## Os04g0656100 – Plasma membrane ATPase in Oryza sativa

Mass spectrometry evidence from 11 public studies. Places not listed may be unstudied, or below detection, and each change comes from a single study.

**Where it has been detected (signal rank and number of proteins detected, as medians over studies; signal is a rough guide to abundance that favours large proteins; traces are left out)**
  shoot  no. 24 of 4300 (1 study)
  shoot (Oryza sativa with Rhizoctonia solani)  no. 25 of 4300 (1 study)
  cultured cells  no. 67 of 1900 (1 study)
  leaf  no. 150 of 6200 (7 studies, 71 to 1200)
  seedling  no. 160 of 4200 (1 study)
  leaf (Oryza sativa with Magnaporthe oryzae)  no. 210 of 2300 (1 study)
  anther  no. 250 of 1700 (1 study)
  seed  no. 2400 of 6000 (1 study)

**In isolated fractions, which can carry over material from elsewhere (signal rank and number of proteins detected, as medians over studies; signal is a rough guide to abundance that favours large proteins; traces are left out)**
  shoot, extracellular vesicles  no. 5 of 3900 (1 study)
  shoot, extracellular vesicles (Oryza sativa with Rhizoctonia solani)  no. 5 of 3300 (1 study)

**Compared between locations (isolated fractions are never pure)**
  seed vs leaf, in Oryza sativa: 29× lower (n=3)